# Rattus norvegicus Gzmb (Granzyme B) [P18291]

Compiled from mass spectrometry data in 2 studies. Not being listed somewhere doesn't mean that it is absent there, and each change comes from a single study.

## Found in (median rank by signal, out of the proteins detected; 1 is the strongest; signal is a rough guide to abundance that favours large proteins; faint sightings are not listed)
• heart primordium [#4400 of 7200 (1 study)]
• primitive heart tube [#4700 of 7100 (1 study)]

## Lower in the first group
• angiotumoroid (tumor cells plus microvascular fragments) vs microvascular fragment spheroid, in angiotumoroids of primary rat breast tumor cells co-cultured with adipose-derived microvascular fragments in low-attachment culture vs spheroids of rat adipose-derived microvascular fragments grown in low-attachment culture: quantified only in MVF spheroid (n=4)